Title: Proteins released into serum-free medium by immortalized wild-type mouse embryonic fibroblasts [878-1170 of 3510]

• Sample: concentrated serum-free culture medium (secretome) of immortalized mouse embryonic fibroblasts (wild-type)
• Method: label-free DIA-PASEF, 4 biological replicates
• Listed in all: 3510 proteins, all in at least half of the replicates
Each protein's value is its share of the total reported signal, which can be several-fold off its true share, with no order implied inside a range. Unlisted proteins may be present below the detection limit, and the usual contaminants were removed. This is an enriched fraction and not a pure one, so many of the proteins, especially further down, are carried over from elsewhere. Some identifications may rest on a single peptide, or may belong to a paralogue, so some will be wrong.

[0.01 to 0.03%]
• Aco1 Cytoplasmic aconitate hydratase
• Actg2 Actin, gamma-enteric smooth muscle
• Adamts1 A disintegrin and metalloproteinase with thrombospondin motifs 1
• Adgrg6 Adhesion G-protein coupled receptor G6
• Aga N(4)-(beta-N-acetylglucosaminyl)-L-asparaginase
• Ampd2 AMP deaminase 2
• Ank2 Ankyrin-2
• Anxa8 Annexin A8
• Apeh Acylamino-acid-releasing enzyme
• Apip Methylthioribulose-1-phosphate dehydratase
• Armc10 Armadillo repeat-containing protein 10
• Arpp19 cAMP-regulated phosphoprotein 19
• Atox1 Copper transport protein ATOX1
• Bax Apoptosis regulator BAX
• Bcat1 Branched-chain-amino-acid aminotransferase, cytosolic
• Blvrb Flavin reductase (NADPH)
• Btd Biotinidase
• Btf3 Transcription factor BTF3
• BUB3 Mitotic checkpoint protein BUB3
• C1qtnf6 Complement C1q tumor necrosis factor-related protein 6
• Cab39 Calcium-binding protein 39
• Cacybp Calcyclin-binding protein
• Casp8 Caspase-8
• Cavin1 Caveolae-associated protein 1
• Cbx1 Chromobox protein homolog 1
• Ccdc80 Coiled-coil domain-containing protein 80
• Ccdc93 Coiled-coil domain-containing protein 93
• Cdk2 Cyclin-dependent kinase 2
• Cdv3 Protein CDV3
• Cggbp1 CGG triplet repeat-binding protein 1
• CLTB Clathrin light chain B
• Coasy Bifunctional coenzyme A synthase
• Col11a2 Collagen alpha-2(XI) chain
• Copb1 Coatomer subunit beta
• Copb2 Coatomer subunit beta'
• Cops7a COP9 signalosome complex subunit 7a
• Cops8 COP9 signalosome complex subunit 8
• Cpox Oxygen-dependent coproporphyrinogen-III oxidase, mitochondrial
• Creld2 Protein disulfide isomerase Creld2
• Crk Adapter molecule crk
• Crkl Crk-like protein
• Crtap Cartilage-associated protein
• Cul1 Cullin-1
• Dbi Acyl-CoA-binding protein
• Dbn1 Drebrin
• Ddah1 N(G),N(G)-dimethylarginine dimethylaminohydrolase 1
• Ddx6 Probable ATP-dependent RNA helicase DDX6
• Denr Density-regulated protein
• DNAJB11 DnaJ homolog subfamily B member 11
• Dnajc21 DnaJ homolog subfamily C member 21
• Dnajc8 DnaJ homolog subfamily C member 8
• Efna1 Ephrin-A1
• Eif1a Eukaryotic translation initiation factor 1A
• Eif2s2 Eukaryotic translation initiation factor 2 subunit 2
• Eif3j1 Eukaryotic translation initiation factor 3 subunit J-A
• Eloc Elongin-C
• Epb41l2 Band 4.1-like protein 2
• Epb41l3 Band 4.1-like protein 3
• Eppk1 Epiplakin
• Erap1 Endoplasmic reticulum aminopeptidase 1
• Fam114a1 Protein Noxp20
• Fam50a Protein FAM50A
• Fh Fumarate hydratase, mitochondrial
• Ftl1 Ferritin light chain 1
• Furin Furin
• Fxr1 RNA-binding protein FXR1
• Gars1 Glycine--tRNA ligase
• Gcnt1 Beta-1,3-galactosyl-O-glycosyl-glycoprotein beta-1,6-N-acetylglucosaminyltransferase
• Gmfb Glia maturation factor beta
• Gpx1 Glutathione peroxidase 1
• Gstp1 Glutathione S-transferase P 1
• H2bc7/H2bc14/H2bc3/… Histone H2B type 1-F/J/L
• Hadh Hydroxyacyl-coenzyme A dehydrogenase, mitochondrial
• Hdac1 Histone deacetylase 1
• Heg1 Protein HEG homolog 1
• Hmga1 High mobility group protein HMG-I/HMG-Y
• Hnrnph1 Heterogeneous nuclear ribonucleoprotein H
• Hnrnpl Heterogeneous nuclear ribonucleoprotein L
• Hspa4l Heat shock 70 kDa protein 4L
• Inpp1 Inositol polyphosphate 1-phosphatase
• Ipo7 Importin-7
• Itpa Inosine triphosphate pyrophosphatase
• Kct2 Keratinocyte-associated transmembrane protein 2
• Lamp1 Lysosome-associated membrane glycoprotein 1
• Lgals9 Galectin-9
• Lmnb1 Lamin-B1
• Loxl3 Lysyl oxidase homolog 3
• Lpp Lipoma-preferred partner homolog
• Lsm6 U6 snRNA-associated Sm-like protein LSm6
• Ltbp4 Latent-transforming growth factor beta-binding protein 4
• Lxn Latexin
• Map1s Microtubule-associated protein 1S
• Mbtps1 Membrane-bound transcription factor site-1 protease
• Memo1 Protein MEMO1
• Met Hepatocyte growth factor receptor
• Mgat2 Alpha-1,6-mannosyl-glycoprotein 2-beta-N-acetylglucosaminyltransferase
• Mob1b MOB kinase activator 1B
• Mrc2 C-type mannose receptor 2
• Mrgbp MRG/MORF4L-binding protein
• Mt2 Metallothionein-2
• Myg1 MYG1 exonuclease
• Nans N-acetylneuraminate-9-phosphate synthase
• Necap1 Adaptin ear-binding coat-associated protein 1
• Nectin2 Nectin-2
• Nelfb Negative elongation factor B
• Nploc4 Nuclear protein localization protein 4 homolog
• NUDT21 Cleavage and polyadenylation specificity factor subunit 5
• Ogfr Opioid growth factor receptor
• Olfml3 Olfactomedin-like protein 3
• Omd Osteomodulin
• Osmr Oncostatin-M-specific receptor subunit beta
• PAFAH1B2P68402 Platelet-activating factor acetylhydrolase IB subunit alpha2
• Pafah1b3 Platelet-activating factor acetylhydrolase IB subunit alpha1
• Palld Palladin
• Pcdh18 Protocadherin 18
• Pdlim4 PDZ and LIM domain protein 4
• Pdlim5 PDZ and LIM domain protein 5
• Pdlim7 PDZ and LIM domain protein 7
• Pepd Xaa-Pro dipeptidase
• Phpt1 14 kDa phosphohistidine phosphatase
• Plat Tissue-type plasminogen activator
• Plin3 Perilipin-3
• Plpbp Pyridoxal phosphate homeostasis protein
• Plxna1 Plexin-A1
• Pola2 DNA polymerase alpha subunit B
• Ppp1ca Serine/threonine-protein phosphatase PP1-alpha catalytic subunit
• Ppp1r18 Phostensin
• Ppp2cb Serine/threonine-protein phosphatase 2A catalytic subunit beta isoform
• Ppp2r5c Serine/threonine-protein phosphatase 2A 56 kDa regulatory subunit gamma isoform
• PPP4C Serine/threonine-protein phosphatase 4 catalytic subunit
• Prkaca cAMP-dependent protein kinase catalytic subunit alpha
• Prnp Major prion protein
• Prpf19 Pre-mRNA-processing factor 19
• Psmc2 26S proteasome regulatory subunit 7
• PSMC5 26S proteasome regulatory subunit 8
• Psmd1 26S proteasome non-ATPase regulatory subunit 1
• Psmd6 26S proteasome non-ATPase regulatory subunit 6
• Psmd7 26S proteasome non-ATPase regulatory subunit 7
• Ptprf Receptor-type tyrosine-protein phosphatase F
• Rab1a Ras-related protein Rab-1A
• Rab2a Ras-related protein Rab-2A
• Raly RNA-binding protein Raly
• Rap1gap2 Rap1 GTPase-activating protein 2
• Rbx1 E3 ubiquitin-protein ligase RBX1
• Rcn2 Reticulocalbin-2
• RHOC Rho-related GTP-binding protein RhoC
• Rnpep Aminopeptidase B
• Rpl39 Large ribosomal subunit protein eL39
• Ruvbl2 RuvB-like 2
• Sae1 SUMO-activating enzyme subunit 1
• Sbds Ribosome maturation protein SBDS
• Scly Selenocysteine lyase
• Sec23a Protein transport protein Sec23A
• Sec31a Protein transport protein Sec31A
• Sh3pxd2a SH3 and PX domain-containing protein 2A
• SKP1 S-phase kinase-associated protein 1
• Snrnp200 U5 small nuclear ribonucleoprotein 200 kDa helicase
• Snrpa1 U2 small nuclear ribonucleoprotein A'
• SNRPE Small nuclear ribonucleoprotein E
• Snx12 Sorting nexin-12
• Snx3 Sorting nexin-3
• Snx9 Sorting nexin-9
• Sod2 Superoxide dismutase [Mn], mitochondrial
• Spock2 Testican-2
• Ssb Lupus La protein homolog
• Ssrp1 FACT complex subunit SSRP1
• Strap Serine-threonine kinase receptor-associated protein
• Sulf1 Extracellular sulfatase Sulf-1
• Tbcb Tubulin-folding cofactor B
• Tcea1 Transcription elongation factor A protein 1
• Tgm2 Protein-glutamine gamma-glutamyltransferase 2
• Thop1 Thimet oligopeptidase
• Tmod3 Tropomodulin-3
• Tnfrsf1b Tumor necrosis factor receptor superfamily member 1B
• TNPO1 Transportin-1
• Tpp1 Tripeptidyl-peptidase 1
• Tpp2 Tripeptidyl-peptidase 2
• Tra2a Transformer-2 protein homolog alpha
• Tsn Translin
• Tspan9 Tetraspanin-9
• Tsr1 Pre-rRNA-processing protein TSR1 homolog
• Tyms Thymidylate synthase
• Uap1 UDP-N-acetylhexosamine pyrophosphorylase
• Ubr4 E3 ubiquitin-protein ligase UBR4
• Uchl3 Ubiquitin carboxyl-terminal hydrolase isozyme L3
• Ushbp1 Harmonin-binding protein USHBP1
• Usp9x Ubiquitin carboxyl-terminal hydrolase 9X
• Vars1 Valine--tRNA ligase
• Vps26b Vacuolar protein sorting-associated protein 26B
• Vwa5a von Willebrand factor A domain-containing protein 5A
• Wbp2 WW domain-binding protein 2
• Ywhaq 14-3-3 protein theta
• ZRANB3 DNA annealing helicase and endonuclease ZRANB3

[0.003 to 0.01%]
• Acot9 Acyl-coenzyme A thioesterase 9, mitochondrial
• Actl6a Actin-like protein 6A
• Acyp1 Acylphosphatase-1
• Adamts2 A disintegrin and metalloproteinase with thrombospondin motifs 2
• Adamts5 A disintegrin and metalloproteinase with thrombospondin motifs 5
• Adprh ADP-ribosylhydrolase ARH1
• Ak1 Adenylate kinase isoenzyme 1
• Ap1b1 AP-1 complex subunit beta-1
• ARPC5L Actin-related protein 2/3 complex subunit 5-like protein
• Atp5if1 ATPase inhibitor, mitochondrial
• Bag3 BAG family molecular chaperone regulator 3
• Bles03 UPF0696 protein C11orf68 homolog
• C1qbp Complement component 1 Q subcomponent-binding protein, mitochondrial
• Ccdc124 Coiled-coil domain-containing protein 124
• Cdc42 Cell division control protein 42 homolog
• Chst14 Carbohydrate sulfotransferase 14
• Clca3a1 Calcium-activated chloride channel regulator 3A-1
• Clip1 CAP-Gly domain-containing linker protein 1
• Clu Clusterin
• Col6a4 Collagen alpha-4(VI) chain
• Cops2 COP9 signalosome complex subunit 2
• Cse1l Exportin-2
• Ctnnd1 Catenin delta-1
• Dars1 Aspartate--tRNA ligase, cytoplasmic
• Ddx3x ATP-dependent RNA helicase DDX3X
• Dnajc10 DnaJ homolog subfamily C member 10
• Dnm2 Dynamin-2
• Dpy30 Protein dpy-30 homolog
• Dync1i2 Cytoplasmic dynein 1 intermediate chain 2
• DYNLL2 Dynein light chain 2, cytoplasmic
• Dynlrb1 Dynein light chain roadblock-type 1
• Efnb2 Ephrin-B2
• Egfr Epidermal growth factor receptor
• Ehd2 EH domain-containing protein 2
• Eif2a Eukaryotic translation initiation factor 2A
• EIF3M Eukaryotic translation initiation factor 3 subunit M
• Emilin2 EMILIN-2
• Erfe Erythroferrone
• Fam3c Protein FAM3C
• Fkbp14 Peptidyl-prolyl cis-trans isomerase FKBP14
• Gapvd1 GTPase-activating protein and VPS9 domain-containing protein 1
• Gart Trifunctional purine biosynthetic protein adenosine-3
• Gcsh Glycine cleavage system H protein, mitochondrial
• Gmps GMP synthase [glutamine-hydrolyzing]
• Hmgcs1 Hydroxymethylglutaryl-CoA synthase, cytoplasmic
• Hnrnpdl Heterogeneous nuclear ribonucleoprotein D-like
• Hspa9 Stress-70 protein, mitochondrial
• Insrr Insulin receptor-related protein
• Isg15 Ubiquitin-like protein ISG15
• Itga5 Integrin alpha-5
• Kiaa1671 Uncharacterized protein KIAA1671
• Kpna2 Importin subunit alpha-1
• Larp1 La-related protein 1
• Lrch2 Leucine-rich repeat and calponin homology domain-containing protein 2
• Lrrc47 Leucine-rich repeat-containing protein 47
• Lsm2 U6 snRNA-associated Sm-like protein LSm2
• Mcm5 DNA replication licensing factor MCM5
• Mcm7 DNA replication licensing factor MCM7
• Mov10 Putative helicase MOV-10
• Mustn1 Musculoskeletal embryonic nuclear protein 1
• NAA50 N-alpha-acetyltransferase 50
• Nebl LIM zinc-binding domain-containing Nebulette
• Nhlrc2 NHL repeat-containing protein 2
• Nqo1 NAD(P)H dehydrogenase [quinone] 1
• Nrp1 Neuropilin-1
• Pabpn1 Polyadenylate-binding protein 2
• Pdcd5 Programmed cell death protein 5
• Pdgfa Platelet-derived growth factor subunit A
• Pfdn5 Prefoldin subunit 5
• Pfdn6 Prefoldin subunit 6
• Phf5a PHD finger-like domain-containing protein 5A
• Pik3ip1 Phosphoinositide-3-kinase-interacting protein 1
• Pofut2 GDP-fucose protein O-fucosyltransferase 2
• Polr2d DNA-directed RNA polymerase II subunit RPB4
• Ppm1f Protein phosphatase 1F
• Ppp1r7 Protein phosphatase 1 regulatory subunit 7
• Ppt1 Palmitoyl-protein thioesterase 1
• Ppt2 Lysosomal thioesterase PPT2
• Psmc1 26S proteasome regulatory subunit 4
• Psmd9 26S proteasome non-ATPase regulatory subunit 9
• Psme3 Proteasome activator complex subunit 3
• Ptbp1 Polypyrimidine tract-binding protein 1
• Ptprg Receptor-type tyrosine-protein phosphatase gamma
• Purb Transcriptional regulator protein Pur-beta
• RAP1B Ras-related protein Rap-1b
• Rpl37a Large ribosomal subunit protein eL43
• Sars1 Serine--tRNA ligase, cytoplasmic
• Snrpa U1 small nuclear ribonucleoprotein A
• St3gal2 CMP-N-acetylneuraminate-beta-galactosamide-alpha-2,3-sialyltransferase 2
• Stx7 Syntaxin-7
• Sugt1 Protein SGT1 homolog
• Sumo1 Small ubiquitin-related modifier 1
• Tbc1d8b TBC1 domain family member 8B
• Tfpi Tissue factor pathway inhibitor
• Thbs3 Thrombospondin-3
• TMA7 Translation machinery-associated protein 7
• Tmsb10 Thymosin beta-10
• Twsg1 Twisted gastrulation protein homolog 1
• UBE2M NEDD8-conjugating enzyme Ubc12
• Uxs1 UDP-glucuronic acid decarboxylase 1